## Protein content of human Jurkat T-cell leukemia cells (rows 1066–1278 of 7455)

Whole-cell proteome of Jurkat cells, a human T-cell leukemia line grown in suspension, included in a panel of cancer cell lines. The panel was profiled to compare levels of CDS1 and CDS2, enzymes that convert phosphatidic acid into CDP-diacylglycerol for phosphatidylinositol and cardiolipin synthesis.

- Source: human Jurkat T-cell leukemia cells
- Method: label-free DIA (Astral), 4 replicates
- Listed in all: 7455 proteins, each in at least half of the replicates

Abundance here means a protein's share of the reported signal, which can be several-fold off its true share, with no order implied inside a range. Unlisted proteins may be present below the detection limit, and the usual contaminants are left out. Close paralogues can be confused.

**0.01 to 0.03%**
Gene	Protein id	Protein name
AASDHPPT	Q9NRN7	L-aminoadipate-semialdehyde dehydrogenase-phosphopantetheinyl transferase
ACAD9	Q9H845	Complex I assembly factor ACAD9, mitochondrial
AK2	P54819	Adenylate kinase 2, mitochondrial
AKR7A2	O43488	Aflatoxin B1 aldehyde reductase member 2
ALOX5AP	P20292	Arachidonate 5-lipoxygenase-activating protein
ANXA11	P50995	Annexin A11
AP2A1	O95782	AP-2 complex subunit alpha-1
AQR	O60306	RNA helicase aquarius
ARHGAP15	Q53QZ3	Rho GTPase-activating protein 15
ARHGEF2	Q92974	Rho guanine nucleotide exchange factor 2
ARL8B/ARL8A	Q9NVJ2	ADP-ribosylation factor-like protein 8B
ATP5ME	P56385	ATP synthase F(0) complex subunit e, mitochondrial
ATXN10	Q9UBB4	Ataxin-10
ATXN2L	Q8WWM7	Ataxin-2-like protein
BCCIP	Q9P287	BRCA2 and CDKN1A-interacting protein
BLMH	Q13867	Bleomycin hydrolase
BTF3L4	Q96K17	Transcription factor BTF3 homolog 4
C19orf53	Q9UNZ5	Leydig cell tumor 10 kDa protein homolog
CAD	P27708	Multifunctional protein CAD
CAPN1	P07384	Calpain-1 catalytic subunit
CD3E	P07766	T-cell surface glycoprotein CD3 epsilon chain
CDC5L	Q99459	Cell division cycle 5-like protein
CDK5	Q00535	Cyclin-dependent kinase 5
CETN2	P41208	Centrin-2
CHCHD2/CHCHD2P9	Q9Y6H1	Coiled-coil-helix-coiled-coil-helix domain-containing protein 2
CHMP1A	Q9HD42	Charged multivesicular body protein 1a
CIAPIN1	Q6FI81	Anamorsin
CLINT1	Q14677	Clathrin interactor 1
CLN6	Q9NWW5	Ceroid-lipofuscinosis neuronal protein 6
CLTA	P09496	Clathrin light chain A
CLUH	O75153	Clustered mitochondria protein homolog
CNOT1	A5YKK6	CCR4-NOT transcription complex subunit 1
CNPY2	Q9Y2B0	Protein canopy homolog 2
COG2	Q14746	Conserved oligomeric Golgi complex subunit 2
COG6	Q9Y2V7	Conserved oligomeric Golgi complex subunit 6
CPT1A	P50416	Carnitine O-palmitoyltransferase 1, liver isoform
CRYBG1	Q9Y4K1	Beta/gamma crystallin domain-containing protein 1
CTBP1	Q13363	C-terminal-binding protein 1
CYRIB	Q9NUQ9	CYFIP-related Rac1 interactor B
DCTN2	Q13561	Dynactin subunit 2
DDT/DDTL	P30046	D-dopachrome decarboxylase
DDX27	Q96GQ7	Probable ATP-dependent RNA helicase DDX27
DENR	O43583	Density-regulated protein
DNAJB11	Q9UBS4	DnaJ homolog subfamily B member 11
DOCK10	Q96BY6	Dedicator of cytokinesis protein 10
DRAP1	Q14919	Dr1-associated corepressor
DRG1	Q9Y295	Developmentally-regulated GTP-binding protein 1
EIF2A	Q9BY44	Eukaryotic translation initiation factor 2A
EIF2B1	Q14232	Translation initiation factor eIF2B subunit alpha
EIF3A	Q14152	Eukaryotic translation initiation factor 3 subunit A
EIF3K	Q9UBQ5	Eukaryotic translation initiation factor 3 subunit K
EIF4A2	Q14240	Eukaryotic initiation factor 4A-II
ELMO1	Q92556	Engulfment and cell motility protein 1
EPB41L2	O43491	Band 4.1-like protein 2
ERP29	P30040	Endoplasmic reticulum resident protein 29
EVL	Q9UI08	Ena/VASP-like protein
EXOSC10	Q01780	Exosome complex component 10
FKBP15	Q5T1M5	FK506-binding protein 15
FKBP5	Q13451	Peptidyl-prolyl cis-trans isomerase FKBP5
FKBP8	Q14318	Peptidyl-prolyl cis-trans isomerase FKBP8
FTSJ3	Q8IY81	pre-rRNA 2'-O-ribose RNA methyltransferase FTSJ3
FXR1	P51114	RNA-binding protein FXR1
GLS	O94925	Glutaminase kidney isoform, mitochondrial
GNB2	P62879	Guanine nucleotide-binding protein G(I)/G(S)/G(T) subunit beta-2
GRPEL1	Q9HAV7	GrpE protein homolog 1, mitochondrial
GSTM3	P21266	Glutathione S-transferase Mu 3
GTF2F2	P13984	General transcription factor IIF subunit 2
GTPBP3	Q969Y2	5-taurinomethyluridine-[tRNA] synthase subunit GTPB3, mitochondrial
H2BC13/H2BC5/H2BC14/…	Q99880	Histone H2B type 1-L
HDAC1	Q13547	Histone deacetylase 1
HDLBP	Q00341	Vigilin
HIRIP3	Q9BW71	HIRA-interacting protein 3
HLA-A	P04439	HLA class I histocompatibility antigen, A alpha chain
HMGN4	O00479	High mobility group nucleosome-binding domain-containing protein 4
HMOX2	P30519	Heme oxygenase 2
HNRNPUL1	Q9BUJ2	Heterogeneous nuclear ribonucleoprotein U-like protein 1
HSPBP1	Q9NZL4	Hsp70-binding protein 1
HYPK	Q9NX55	Huntingtin-interacting protein K
IGFBP2	P18065	Insulin-like growth factor-binding protein 2
ILKAP	Q9H0C8	Integrin-linked kinase-associated serine/threonine phosphatase 2C
IRF3	Q14653	Interferon regulatory factor 3
ISOC1	Q96CN7	Isochorismatase domain-containing protein 1
ITGB2	P05107	Integrin beta-2
KATNAL2	Q8IYT4	Katanin p60 ATPase-containing subunit A-like 2
KCNAB2	Q13303	Voltage-gated potassium channel subunit beta-2
KDM1A	O60341	Lysine-specific histone demethylase 1A
KIF5B	P33176	Kinesin-1 heavy chain
LGALS1	P09382	Galectin-1
LRRFIP1	Q32MZ4	Leucine-rich repeat flightless-interacting protein 1
MAGED2	Q9UNF1	Melanoma-associated antigen D2
MAP1LC3B2/MAP1LC3B	A6NCE7	Microtubule-associated protein 1 light chain 3 beta 2
MAT2B	Q9NZL9	Methionine adenosyltransferase 2 subunit beta
MESD	Q14696	LRP chaperone MESD
MRPL1	Q9BYD6	Large ribosomal subunit protein uL1m
MRPL11	Q9Y3B7	Large ribosomal subunit protein uL11m
MRPS22	P82650	Small ribosomal subunit protein mS22
MRPS33	Q9Y291	Small ribosomal subunit protein mS33
MRTO4	Q9UKD2	mRNA turnover protein 4 homolog
MYCBP2	O75592	E3 ubiquitin-protein ligase MYCBP2
NAA10	P41227	N-alpha-acetyltransferase 10
NAMPT	P43490	Nicotinamide phosphoribosyltransferase
NAPA	P54920	Alpha-soluble NSF attachment protein
NCAPG	Q9BPX3	Condensin complex subunit 3
NCAPH	Q15003	Condensin complex subunit 2
NDUFS2	O75306	NADH dehydrogenase [ubiquinone] iron-sulfur protein 2, mitochondrial
NHP2	Q9NX24	H/ACA ribonucleoprotein complex subunit 2
NKRF	O15226	NF-kappa-B-repressing factor
NOC2L	Q9Y3T9	Nucleolar complex protein 2 homolog
NOC4L	Q9BVI4	Nucleolar complex protein 4 homolog
NOPCHAP1	Q8N5I9	NOP protein chaperone 1
NPEPPS	P55786	Puromycin-sensitive aminopeptidase
NSA2	O95478	Ribosome biogenesis protein NSA2 homolog
NUDT1	P36639	Oxidized purine nucleoside triphosphate hydrolase
NUP155	O75694	Nuclear pore complex protein Nup155
OXCT1	P55809	Succinyl-CoA:3-ketoacid coenzyme A transferase 1, mitochondrial
PAPSS1	O43252	Bifunctional 3'-phosphoadenosine 5'-phosphosulfate synthase 1
PBK	Q96KB5	Lymphokine-activated killer T-cell-originated protein kinase
PDCD11	Q14690	Protein RRP5 homolog
PDCD5	O14737	Programmed cell death protein 5
PDCL3	Q9H2J4	Phosducin-like protein 3
PDHA1	P08559	Pyruvate dehydrogenase E1 component subunit alpha, somatic form, mitochondrial
PDLIM1	O00151	PDZ and LIM domain protein 1
PEPD	P12955	Xaa-Pro dipeptidase
PFAS	O15067	Phosphoribosylformylglycinamidine synthase
PFN3	P60673	Profilin-3
PHF6	Q8IWS0	PHD finger protein 6
PLIN3	O60664	Perilipin-3
PMM2	O15305	Phosphomannomutase 2
PMPCA	Q10713	Mitochondrial-processing peptidase subunit alpha
PNO1	Q9NRX1	RNA-binding protein PNO1
POLDIP2	Q9Y2S7	Polymerase delta-interacting protein 2
POLE3	Q9NRF9	DNA polymerase epsilon subunit 3
PPAN	Q9NQ55	Suppressor of SWI4 1 homolog
PPAT	Q06203	Amidophosphoribosyltransferase
PPIF	P30405	Peptidyl-prolyl cis-trans isomerase F, mitochondrial
PPP1CC	P36873	Serine/threonine-protein phosphatase PP1-gamma catalytic subunit
PPP1R7	Q15435	Protein phosphatase 1 regulatory subunit 7
PPP2R2A	P63151	Serine/threonine-protein phosphatase 2A 55 kDa regulatory subunit B alpha isoform
PRDX4	Q13162	Peroxiredoxin-4
PREP	P48147	Prolyl endopeptidase
PRPF31	Q8WWY3	U4/U6 small nuclear ribonucleoprotein Prp31
PRPF4	O43172	U4/U6 small nuclear ribonucleoprotein Prp4
PRPF6	O94906	Pre-mRNA-processing factor 6
PSMB10	P40306	Proteasome subunit beta type-10
PSMG1	O95456	Proteasome assembly chaperone 1
PSMG2	Q969U7	Proteasome assembly chaperone 2
PTPN1	P18031	Tyrosine-protein phosphatase non-receptor type 1
PUM3	Q15397	Pumilio homolog 3
RAB35	Q15286	Ras-related protein Rab-35
RAB8B	Q92930	Ras-related protein Rab-8B
RALA	P11233	Ras-related protein Ral-A
RASAL3	Q86YV0	RAS protein activator like-3
RB1	P06400	Retinoblastoma-associated protein
RBM17	Q96I25	Splicing factor 45
RDH11	Q8TC12	Retinol dehydrogenase 11
RECQL	P46063	ATP-dependent DNA helicase Q1
REEP5	Q00765	Receptor expression-enhancing protein 5
RFC2	P35250	Replication factor C subunit 2
RFC5	P40937	Replication factor C subunit 5
RNF114	Q9Y508	E3 ubiquitin-protein ligase RNF114
RNF213	Q63HN8	E3 ubiquitin-protein ligase RNF213
RPRD1B	Q9NQG5	Regulation of nuclear pre-mRNA domain-containing protein 1B
RRP1	P56182	Ribosomal RNA processing protein 1 homolog A
RRP9	O43818	U3 small nucleolar RNA-interacting protein 2
RRS1	Q15050	Ribosome biogenesis regulatory protein homolog
RUNX1	Q01196	Runt-related transcription factor 1
SAAL1	Q96ER3	Protein SAAL1
SCAF11	Q99590	Protein SCAF11
SCAMP2	O15127	Secretory carrier-associated membrane protein 2
SDF2L1	Q9HCN8	Stromal cell-derived factor 2-like protein 1
SEC23B	Q15437	Protein transport protein Sec23B
SERF2	P84101	Small EDRK-rich factor 2
SF3B4	Q15427	Splicing factor 3B subunit 4
SKIC8	Q9GZS3	Superkiller complex protein 8
SKP1	P63208	S-phase kinase-associated protein 1
SLC1A5	Q15758	Neutral amino acid transporter B(0)
SMARCB1	Q12824	SWI/SNF-related matrix-associated actin-dependent regulator of chromatin subfamily B member 1
SMC3	Q9UQE7	Structural maintenance of chromosomes protein 3
SNAP29	O95721	Synaptosomal-associated protein 29
SNRPC	P09234	U1 small nuclear ribonucleoprotein C
SOD2	P04179	Superoxide dismutase [Mn], mitochondrial
SPCS2	Q15005	Signal peptidase complex subunit 2
SPCS3	P61009	Signal peptidase complex subunit 3
SRPK1	Q96SB4	SRSF protein kinase 1
SRRM1	Q8IYB3	Serine/arginine repetitive matrix protein 1
STT3B	Q8TCJ2	Dolichyl-diphosphooligosaccharide--protein glycosyltransferase subunit STT3B
TCEA1	P23193	Transcription elongation factor A protein 1
TCERG1	O14776	Transcription elongation regulator 1
THOC3	Q96J01	THO complex subunit 3
TIAL1	Q01085	Nucleolysin TIAR
TMEM268	Q5VZI3	Transmembrane protein 268
TOMM20	Q15388	Mitochondrial import receptor subunit TOM20 homolog
TPD52	P55327	Tumor protein D52
TSFM	P43897	Elongation factor Ts, mitochondrial
TTLL12	Q14166	Tubulin--tyrosine ligase-like protein 12
TXNDC17	Q9BRA2	Thioredoxin domain-containing protein 17
TYMS	P04818	Thymidylate synthase
UBA3	Q8TBC4	NEDD8-activating enzyme E1 catalytic subunit
UBAP2L	Q14157	Ubiquitin-associated protein 2-like
UBR4	Q5T4S7	E3 ubiquitin-protein ligase UBR4
UBXN1	Q04323	UBX domain-containing protein 1
UFD1	Q92890	Ubiquitin recognition factor in ER-associated degradation protein 1
UFM1	P61960	Ubiquitin-fold modifier 1
UGP2	Q16851	UTP--glucose-1-phosphate uridylyltransferase
UMPS	P11172	Uridine 5'-monophosphate synthase
UQCRFS1/UQCRFS1P1	P47985	Cytochrome b-c1 complex subunit Rieske, mitochondrial
VPS26B	Q4G0F5	Vacuolar protein sorting-associated protein 26B
WASHC4	Q2M389	WASH complex subunit 4
WDR43	Q15061	WD repeat-containing protein 43
XPO5	Q9HAV4	Exportin-5
YKT6	O15498	Synaptobrevin homolog YKT6
YTHDF2	Q9Y5A9	YTH domain-containing family protein 2
ZC3H15	Q8WU90	Zinc finger CCCH domain-containing protein 15